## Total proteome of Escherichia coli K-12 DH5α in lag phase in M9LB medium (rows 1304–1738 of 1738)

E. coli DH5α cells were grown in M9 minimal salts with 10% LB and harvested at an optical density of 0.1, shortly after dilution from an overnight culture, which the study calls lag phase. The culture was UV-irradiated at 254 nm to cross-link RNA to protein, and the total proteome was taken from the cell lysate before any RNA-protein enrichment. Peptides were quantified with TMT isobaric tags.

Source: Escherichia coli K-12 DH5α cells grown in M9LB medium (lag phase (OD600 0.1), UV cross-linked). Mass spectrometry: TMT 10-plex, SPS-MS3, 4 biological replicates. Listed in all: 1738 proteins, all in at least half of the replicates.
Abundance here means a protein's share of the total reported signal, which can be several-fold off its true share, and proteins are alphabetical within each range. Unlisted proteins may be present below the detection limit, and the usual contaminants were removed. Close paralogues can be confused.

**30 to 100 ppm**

| gene | protein |
| --- | --- |
| aas | Bifunctional protein Aas |
| adiA | Biodegradative arginine decarboxylase |
| agaR | Putative aga operon transcriptional repressor |
| allE | (S)-ureidoglycine aminohydrolase |
| alsA | D-allose import ATP-binding protein AlsA |
| amiA | N-acetylmuramoyl-L-alanine amidase AmiA |
| amiC | N-acetylmuramoyl-L-alanine amidase AmiC |
| amiD | N-acetylmuramoyl-L-alanine amidase AmiD |
| ampD | 1,6-anhydro-N-acetylmuramyl-L-alanine amidase AmpD |
| ansB | L-asparaginase 2 |
| apbE | FAD:protein FMN transferase |
| aphA | Class B acid phosphatase |
| appY | HTH-type transcriptional regulator AppY |
| argR | Arginine repressor |
| aroM | Protein AroM |
| barA | Signal transduction histidine-protein kinase BarA |
| bcsB | Cyclic di-GMP-binding protein |
| bcsC | Cellulose synthase operon protein C |
| bioA | Adenosylmethionine-8-amino-7-oxononanoate aminotransferase |
| bioH | Pimeloyl-[acyl-carrier protein] methyl ester esterase |
| bolA | DNA-binding transcriptional regulator BolA |
| btuD | Vitamin B12 import ATP-binding protein BtuD |
| btuR | Corrinoid adenosyltransferase |
| cdh | CDP-diacylglycerol pyrophosphatase |
| cedA | Cell division activator CedA |
| clsA | Cardiolipin synthase A |
| coaE | Dephospho-CoA kinase |
| cobT | Nicotinate-nucleotide--dimethylbenzimidazole phosphoribosyltransferase |
| cpdB | 2',3'-cyclic-nucleotide 2'-phosphodiesterase/3'-nucleotidase |
| cpxA | Sensor histidine kinase CpxA |
| csdA | Cysteine desulfurase CsdA |
| csdE | Sulfur acceptor protein CsdE |
| cueR | HTH-type transcriptional regulator CueR |
| cyoB | Cytochrome bo(3) ubiquinol oxidase subunit 1 |
| cysE | Serine acetyltransferase |
| cytR | HTH-type transcriptional repressor CytR |
| dbpA | ATP-dependent RNA helicase DbpA |
| dedA | Protein DedA |
| diaA | DnaA initiator-associating protein DiaA |
| dicA | HTH-type transcriptional regulator DicA |
| dmsA | Dimethyl sulfoxide reductase DmsA |
| dnaE | DNA polymerase III subunit alpha |
| dnaT | Replication restart protein DnaT |
| dsdA | D-serine dehydratase |
| dsrB | Protein DsrB |
| dtd | D-aminoacyl-tRNA deacylase |
| ebgR | HTH-type transcriptional regulator EbgR |
| edd | Phosphogluconate dehydratase |
| efeB | Deferrochelatase |
| envC | Murein hydrolase activator EnvC |
| fadR | Fatty acid metabolism regulator protein |
| feoB | Fe(2+) transporter FeoB |
| fepC | Ferric enterobactin transport ATP-binding protein FepC |
| fes | Iron(III) enterobactin esterase |
| fic | Probable protein adenylyltransferase Fic |
| fimD | Outer membrane usher protein FimD |
| fis | DNA-binding protein Fis |
| fkpB | FKBP-type 16 kDa peptidyl-prolyl cis-trans isomerase |
| fnr | Fumarate and nitrate reduction regulatory protein |
| folK | 2-amino-4-hydroxy-6-hydroxymethyldihydropteridine pyrophosphokinase |
| fpr | Flavodoxin/ferredoxin--NADP reductase |
| frlR | Probable fructoselysine utilization operon transcriptional repressor |
| fucU | L-fucose mutarotase |
| galR | HTH-type transcriptional regulator GalR |
| garR | 2-hydroxy-3-oxopropionate reductase |
| gcvA | Glycine cleavage system transcriptional activator |
| gcvR | Glycine cleavage system transcriptional repressor |
| ggaR | HTH-type transcriptional regulator GgaR |
| glcG | Protein GlcG |
| glgX | Glycogen debranching enzyme |
| glnD | Bifunctional uridylyltransferase/uridylyl-removing enzyme |
| glpB | Anaerobic glycerol-3-phosphate dehydrogenase subunit B |
| glrR | Transcriptional regulatory protein GlrR |
| glsA2 | Glutaminase 2 |
| glxK | Glycerate 3-kinase |
| gntR | HTH-type transcriptional regulator GntR |
| gppA | Guanosine-5'-triphosphate,3'-diphosphate pyrophosphatase |
| grxA | Glutaredoxin 1 |
| gsk | Guanosine-inosine kinase |
| gudD | Glucarate dehydratase |
| hcxA | Hydroxycarboxylate dehydrogenase A |
| hdfR | HTH-type transcriptional regulator HdfR |
| hemH | Ferrochelatase |
| hemW | Heme chaperone HemW |
| hipA | Serine/threonine-protein kinase toxin HipA |
| hmp | Flavohemoprotein |
| hpf | Ribosome hibernation promoting factor |
| hscB | Co-chaperone protein HscB |
| htrL | Protein HtrL |
| iaaA | Isoaspartyl peptidase |
| ibpA | Small heat shock protein IbpA |
| ilvB | Acetolactate synthase isozyme 1 large subunit |
| ilvY | HTH-type transcriptional regulator IlvY |
| insH6 | Transposase InsH for insertion sequence element IS5H |
| intA | Prophage integrase IntA |
| iscR | HTH-type transcriptional regulator IscR |
| ispD | 2-C-methyl-D-erythritol 4-phosphate cytidylyltransferase |
| ispE | 4-diphosphocytidyl-2-C-methyl-D-erythritol kinase |
| ispU | Ditrans,polycis-undecaprenyl-diphosphate synthase ((2E,6E)-farnesyl-diphosphate specific) |
| kch | Voltage-gated potassium channel Kch |
| lacI | Lactose operon repressor |
| lasT | Uncharacterized tRNA/rRNA methyltransferase LasT |
| ldcA | Murein tetrapeptide carboxypeptidase |
| letB | Lipophilic envelope-spanning tunnel protein B |
| lptG | Lipopolysaccharide export system permease protein LptG |
| lpxB | Lipid-A-disaccharide synthase |
| lsrB | Autoinducer 2-binding protein LsrB |
| lysA | Diaminopimelate decarboxylase |
| lysP | Lysine-specific permease LysP |
| macA | Macrolide export protein MacA |
| mazG | Nucleoside triphosphate pyrophosphohydrolase |
| mdtA | Multidrug resistance protein MdtA |
| mdtF | Multidrug resistance protein MdtF |
| menC | o-succinylbenzoate synthase |
| metJ | Met repressor |
| mhpE | 4-hydroxy-2-oxovalerate aldolase |
| mhpF | Acetaldehyde dehydrogenase |
| mioC | Protein MioC |
| mlaA | Intermembrane phospholipid transport system lipoprotein MlaA |
| mngR | Mannosyl-D-glycerate transport/metabolism system repressor MngR |
| moaC | Cyclic pyranopterin monophosphate synthase |
| mobA | Molybdenum cofactor guanylyltransferase |
| mobB | Molybdopterin-guanine dinucleotide biosynthesis adapter protein |
| moeB | Molybdopterin-synthase adenylyltransferase |
| mog | Molybdopterin adenylyltransferase |
| mqo | Malate:quinone oxidoreductase |
| mqsA | Antitoxin MqsA |
| mraZ | Transcriptional regulator MraZ |
| mrr | Type IV methyl-directed restriction enzyme EcoKMrr |
| mscK | Mechanosensitive channel MscK |
| msyB | Acidic protein MsyB |
| mtlA | PTS system mannitol-specific EIICBA component |
| mukE | Chromosome partition protein MukE |
| murI | Glutamate racemase |
| mutM | Formamidopyrimidine-DNA glycosylase |
| mutY | Adenine DNA glycosylase |
| nadA | Quinolinate synthase |
| nagK | N-acetyl-D-glucosamine kinase |
| nanR | HTH-type transcriptional repressor NanR |
| nhaR | Transcriptional activator protein NhaR |
| nikA | Nickel-binding periplasmic protein |
| nrdE | Ribonucleoside-diphosphate reductase 2 subunit alpha |
| nrdF | Ribonucleoside-diphosphate reductase 2 subunit beta |
| nrfG | Formate-dependent nitrite reductase complex subunit NrfG |
| nsrR | HTH-type transcriptional repressor NsrR |
| nth | Endonuclease III |
| nudJ | Phosphatase NudJ |
| nudK | GDP-mannose pyrophosphatase |
| nudL | Uncharacterized Nudix hydrolase NudL |
| nuoA | NADH-quinone oxidoreductase subunit A |
| ompW | Outer membrane protein W |
| paaY | Phenylacetic acid degradation protein PaaY |
| pabB | Aminodeoxychorismate synthase component 1 |
| paeA | Polyamine export protein |
| panZ | PanD regulatory factor |
| patA | Putrescine aminotransferase |
| pdxA | 4-hydroxythreonine-4-phosphate dehydrogenase |
| pdxI | Pyridoxine 4-dehydrogenase |
| pdxK | Pyridoxine/pyridoxal/pyridoxamine kinase |
| pdxY | Pyridoxal kinase PdxY |
| phoQ | Sensor protein PhoQ |
| phrB | Deoxyribodipyrimidine photo-lyase |
| pldB | Lysophospholipase L2 |
| plsC | 1-acyl-sn-glycerol-3-phosphate acyltransferase |
| pncC | Nicotinamide-nucleotide amidohydrolase PncC |
| priA | Replication restart protein PriA |
| prkB | Probable phosphoribulokinase |
| prlF | Antitoxin PrlF |
| prmC | Release factor glutamine methyltransferase |
| proV | Glycine betaine/proline betaine transport system ATP-binding protein ProV |
| puuC | NADP/NAD-dependent aldehyde dehydrogenase PuuC |
| qorB | Quinone oxidoreductase 2 |
| racR | DNA-binding transcriptional repressor RacR |
| ravA | Regulatory ATPase RavA |
| rbn | Ribonuclease BN |
| rcsD | Phosphotransferase RcsD |
| recD | RecBCD enzyme subunit RecD |
| recG | ATP-dependent DNA helicase RecG |
| recR | Recombination protein RecR |
| rep | ATP-dependent DNA helicase Rep |
| rffH | Glucose-1-phosphate thymidylyltransferase 2 |
| rlmH | Ribosomal RNA large subunit methyltransferase H |
| rlmJ | Ribosomal RNA large subunit methyltransferase J |
| rluE | Ribosomal large subunit pseudouridine synthase E |
| rmf | Ribosome modulation factor |
| rnhA | Ribonuclease HI |
| rnk | Regulator of nucleoside diphosphate kinase |
| rpiR | HTH-type transcriptional regulator RpiR |
| rpoE | ECF RNA polymerase sigma-E factor |
| rraB | Regulator of ribonuclease activity B |
| rsmI | Ribosomal RNA small subunit methyltransferase I |
| rspR | HTH-type transcriptional repressor RspR |
| rssA | NTE family protein RssA |
| rstA | Transcriptional regulatory protein RstA |
| rtcB | RNA-splicing ligase RtcB |
| sdhE | FAD assembly factor SdhE |
| secG | Protein-export membrane protein SecG |
| sixA | Phosphohistidine phosphatase SixA |
| slyA | Transcriptional regulator SlyA |
| smpB | SsrA-binding protein |
| srkA | Stress response kinase A |
| sspB | Stringent starvation protein B |
| syd | Protein Syd |
| tag | DNA-3-methyladenine glycosylase 1 |
| tam | Trans-aconitate 2-methyltransferase |
| tatD | 3'-5' ssDNA/RNA exonuclease TatD |
| tauD | Alpha-ketoglutarate-dependent taurine dioxygenase |
| tcyN | L-cystine transport system ATP-binding protein TcyN |
| tdk | Thymidine kinase |
| thiB | Thiamine-binding periplasmic protein |
| thiL | Thiamine-monophosphate kinase |
| tonB | Protein TonB |
| treF | Cytoplasmic trehalase |
| trhO | tRNA uridine(34) hydroxylase |
| trmL | tRNA (cytidine(34)-2'-O)-methyltransferase |
| trpGD | Bifunctional protein TrpGD |
| ubiF | 3-demethoxyubiquinol 3-hydroxylase |
| ubiI | 2-octaprenylphenol hydroxylase |
| ubiJ | Ubiquinone biosynthesis accessory factor UbiJ |
| ubiK | Ubiquinone biosynthesis accessory factor UbiK |
| uhpA | Transcriptional regulatory protein UhpA |
| uvrC | UvrABC system protein C |
| uxuR | Uxu operon transcriptional regulator |
| waaB | Lipopolysaccharide 1,6-galactosyltransferase |
| waaC | Lipopolysaccharide heptosyltransferase 1 |
| waaQ | Lipopolysaccharide heptosyltransferase 3 |
| waaZ | Probable 3-deoxy-manno-octulosonic acid transferase |
| wecE | dTDP-4-amino-4,6-dideoxygalactose transaminase |
| wecF | TDP-N-acetylfucosamine:lipid II N-acetylfucosaminyltransferase |
| xerC | Tyrosine recombinase XerC |
| xseA | Exodeoxyribonuclease 7 large subunit |
| yacC | Uncharacterized protein YacC |
| yaeP | UPF0253 protein YaeP |
| yafK | Putative L,D-transpeptidase YafK |
| yaiA | Uncharacterized protein YaiA |
| yaiI | UPF0178 protein YaiI |
| yaiL | Uncharacterized protein YaiL |
| yajD | Putative HNH nuclease YajD |
| ybbA | Uncharacterized ABC transporter ATP-binding protein YbbA |
| ybgA | Uncharacterized protein YbgA |
| ybhK | Putative gluconeogenesis factor |
| ybiI | Uncharacterized protein YbiI |
| ybiU | Uncharacterized protein YbiU |
| ybiX | PKHD-type hydroxylase YbiX |
| ybjI | 5-amino-6-(5-phospho-D-ribitylamino)uracil phosphatase YbjI |
| ybjS | Uncharacterized protein YbjS |
| ycaR | UPF0434 protein YcaR |
| ycbZ | Putative Lon protease homolog |
| yceM | Putative oxidoreductase YceM |
| ycgB | Uncharacterized protein YcgB |
| ycgJ | Uncharacterized protein YcgJ |
| ychN | Protein YchN |
| yciK | Uncharacterized oxidoreductase YciK |
| ycjF | UPF0283 membrane protein YcjF |
| ycjG | L-Ala-D/L-Glu epimerase |
| ycjX | Ras-like GTPase YcjX |
| ydcH | Uncharacterized protein YdcH |
| ydcK | Uncharacterized acetyltransferase YdcK |
| ydcY | Uncharacterized protein YdcY |
| ydgJ | Uncharacterized oxidoreductase YdgJ |
| ydhR | Putative monooxygenase YdhR |
| yeaH | UPF0229 protein YeaH |
| yeaY | Uncharacterized lipoprotein YeaY |
| yebE | Inner membrane protein YebE |
| yebV | Uncharacterized protein YebV |
| yebY | Uncharacterized protein YebY |
| yecD | Isochorismatase family protein YecD |
| yecM | Protein YecM |
| yedI | Inner membrane protein YedI |
| yehS | Uncharacterized protein YehS |
| yehX | Glycine betaine uptake system ATP-binding protein YehX |
| yejG | Uncharacterized protein YejG |
| yejM | Inner membrane protein YejM |
| yfbR | 5'-deoxynucleotidase YfbR |
| yfcZ | UPF0381 protein YfcZ |
| yffB | Protein YffB |
| yfhG | Uncharacterized protein YfhG |
| yfjD | UPF0053 inner membrane protein YfjD |
| ygeR | Uncharacterized lipoprotein YgeR |
| ygfB | UPF0149 protein YgfB |
| ygiQ | UPF0313 protein YgiQ |
| ygjR | Uncharacterized oxidoreductase YgjR |
| yhdE | dTTP/UTP pyrophosphatase |
| yheV | Uncharacterized protein YheV |
| yhfG | Uncharacterized protein YhfG |
| yhhA | Uncharacterized protein YhhA |
| yhhW | Quercetin 2,3-dioxygenase |
| yiaJ | DNA-binding transcriptional repressor YiaJ |
| yieP | Uncharacterized HTH-type transcriptional regulator YieP |
| yigA | Uncharacterized protein YigA |
| yigI | Medium/long-chain acyl-CoA thioesterase YigI |
| yihT | Sulfofructosephosphate aldolase |
| yiiQ | Uncharacterized protein YiiQ |
| yjaG | Uncharacterized protein YjaG |
| yjdJ | Uncharacterized protein YjdJ |
| yjdN | Protein YjdN |
| yjeI | Uncharacterized protein YjeI |
| yjhU | Uncharacterized transcriptional regulator YjhU |
| yjiA | Zinc chaperone YjiA |
| yjjA | Uncharacterized protein YjjA |
| ynfF | Probable dimethyl sulfoxide reductase chain YnfF |
| ynjB | Protein YnjB |
| ynjE | Thiosulfate sulfurtransferase YnjE |
| yoaC | Uncharacterized protein YoaC |
| yohF | Uncharacterized oxidoreductase YohF |
| ypdB | Transcriptional regulatory protein YpdB |
| ypfH | Esterase YpfH |
| yqcA | Flavodoxin YqcA |
| yqiA | Esterase YqiA |
| yqjK | Uncharacterized protein YqjK |
| ytfB | Cell division protein YtfB |
| ytfP | Gamma-glutamylcyclotransferase family protein YtfP |
| zapB | Cell division protein ZapB |
| znuA | High-affinity zinc uptake system protein ZnuA |
| znuC | Zinc import ATP-binding protein ZnuC |

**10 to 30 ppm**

| gene | protein name |
| --- | --- |
| araG | Arabinose import ATP-binding protein AraG |
| aroL | Shikimate kinase 2 |
| ascG | HTH-type transcriptional regulator AscG |
| baeS | Signal transduction histidine-protein kinase BaeS |
| bcsZ | Endoglucanase |
| bluR | HTH-type transcriptional repressor BluR |
| cbl | HTH-type transcriptional regulator cbl |
| comR | HTH-type transcriptional repressor ComR |
| csqR | HTH-type transcriptional repressor CsqR |
| cyaA | Adenylate cyclase |
| cydC | Glutathione/L-cysteine transport system ATP-binding/permease protein CydC |
| deoR | Deoxyribose operon repressor |
| dgcP | Diguanylate cyclase DgcP |
| dkgB | Methylglyoxal reductase DkgB |
| dusB | tRNA-dihydrouridine synthase B |
| exoX | Exodeoxyribonuclease 10 |
| fadB | Fatty acid oxidation complex subunit alpha |
| feoA | Fe(2+) transport protein A |
| fetA | Probable iron export ATP-binding protein FetA |
| frmR | Transcriptional repressor FrmR |
| gadX | HTH-type transcriptional regulator GadX |
| glpC | Anaerobic glycerol-3-phosphate dehydrogenase subunit C |
| gnsA | Protein GnsA |
| hemG | Protoporphyrinogen IX dehydrogenase [quinone] |
| holA | DNA polymerase III subunit delta |
| hprS | Sensor histidine kinase HprS |
| hyaE | Hydrogenase-1 operon protein HyaE |
| hybO | Hydrogenase-2 small chain |
| hycE | Formate hydrogenlyase subunit 5 |
| hycI | Hydrogenase 3 maturation protease |
| hypB | Hydrogenase maturation factor HypB |
| lnt | Apolipoprotein N-acyltransferase |
| lolC | Lipoprotein-releasing system transmembrane protein LolC |
| lolE | Lipoprotein-releasing system transmembrane protein LolE |
| lptC | Lipopolysaccharide export system protein LptC |
| lpxL | Lipid A biosynthesis lauroyltransferase |
| malK | Maltose/maltodextrin import ATP-binding protein MalK |
| manZ | PTS system mannose-specific EIID component |
| matP | Macrodomain Ter protein |
| mltB | Membrane-bound lytic murein transglycosylase B |
| mltC | Membrane-bound lytic murein transglycosylase C |
| mnmC | tRNA 5-methylaminomethyl-2-thiouridine biosynthesis bifunctional protein MnmC |
| moaD | Molybdopterin synthase sulfur carrier subunit |
| modF | ABC transporter ATP-binding protein ModF |
| mscM | Miniconductance mechanosensitive channel MscM |
| mtgA | Biosynthetic peptidoglycan transglycosylase |
| nagE | PTS system N-acetylglucosamine-specific EIICBA component |
| nanM | N-acetylneuraminate epimerase |
| nanQ | N-acetylneuraminate anomerase NanQ |
| narH | Respiratory nitrate reductase 1 beta chain |
| norR | Anaerobic nitric oxide reductase transcription regulator NorR |
| plsX | Phosphate acyltransferase |
| pmrD | Signal transduction protein PmrD |
| potG | Putrescine transport ATP-binding protein PotG |
| pqiC | Intermembrane transport lipoprotein PqiC |
| pqqL | Probable zinc protease PqqL |
| pqqU | Pyrroloquinoline quinone transporter |
| priC | Replication restart protein PriC |
| pspE | Thiosulfate sulfurtransferase PspE |
| pspF | Psp operon transcriptional activator |
| puuE | 4-aminobutyrate aminotransferase PuuE |
| qseB | Transcriptional regulatory protein QseB |
| ratA | Ribosome association toxin RatA |
| relB | Antitoxin RelB |
| rimL | Ribosomal-protein-serine acetyltransferase |
| rnd | Ribonuclease D |
| rnhB | Ribonuclease HII |
| rnm | 5'-3' exoribonuclease Rnm |
| rnt | Ribonuclease T |
| rsmF | Ribosomal RNA small subunit methyltransferase F |
| rsmJ | Ribosomal RNA small subunit methyltransferase J |
| sapF | Putrescine export system ATP-binding protein SapF |
| sbcC | Nuclease SbcCD subunit C |
| selU | tRNA 2-selenouridine synthase |
| slmA | Nucleoid occlusion factor SlmA |
| smrA | Probable DNA endonuclease SmrA |
| spy | Periplasmic chaperone Spy |
| thpR | RNA 2',3'-cyclic phosphodiesterase |
| tilS | tRNA(Ile)-lysidine synthase |
| tusA | Sulfur carrier protein TusA |
| ubiB | Probable protein kinase UbiB |
| ubiC | Chorismate pyruvate-lyase |
| ucpA | Oxidoreductase UcpA |
| ung | Uracil-DNA glycosylase |
| waaA | 3-deoxy-D-manno-octulosonic acid transferase |
| waaS | Lipopolysaccharide core biosynthesis protein WaaS |
| yafC | Uncharacterized HTH-type transcriptional regulator YafC |
| ybhB | UPF0098 protein YbhB |
| ybjT | Putative NAD(P)-binding protein YbjT |
| ycbJ | Uncharacterized protein YcbJ |
| ychJ | UPF0225 protein YchJ |
| ydcI | Uncharacterized HTH-type transcriptional regulator YdcI |
| yedJ | Uncharacterized protein YedJ |
| yfiB | Putative lipoprotein YfiB |
| yfiC | tRNA1(Val) (adenine(37)-N6)-methyltransferase |
| yghJ | Putative lipoprotein AcfD homolog |
| yhdP | Intermembrane phospholipid transporter YhdP |
| yibQ | Uncharacterized protein YibQ |
| yjfP | Esterase YjfP |
| ytfE | Iron-sulfur cluster repair protein YtfE |
| zapA | Cell division protein ZapA |

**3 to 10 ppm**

| gene | description |
| --- | --- |
| astC | Succinylornithine transaminase |
| fadH | 2,4-dienoyl-CoA reductase [(2E)-enoyl-CoA-producing] |
| fdhD | Sulfur carrier protein FdhD |
| glnK | Nitrogen regulatory protein GlnK |
| glnL | Sensory histidine kinase/phosphatase NtrB |
| hemA | Glutamyl-tRNA reductase |
| idi | Isopentenyl-diphosphate Delta-isomerase |
| kgtP | Alpha-ketoglutarate permease |
| lapB | Lipopolysaccharide assembly protein B |
| moaE | Molybdopterin synthase catalytic subunit |
| rlmE | Ribosomal RNA large subunit methyltransferase E |
| sbcD | Nuclease SbcCD subunit D |
| waaO | Lipopolysaccharide glucosyltransferase WaaO |
| ybdL | Methionine aminotransferase |
| yedF | Putative sulfur carrier protein YedF |
| yjcO | Sel1-repeat-containing protein YjcO |
| yjiN | Uncharacterized protein YjiN |

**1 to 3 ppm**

| gene | description |
| --- | --- |
| fecA | Fe(3+) dicitrate transport protein FecA |
| fumB | Fumarate hydratase class I, anaerobic |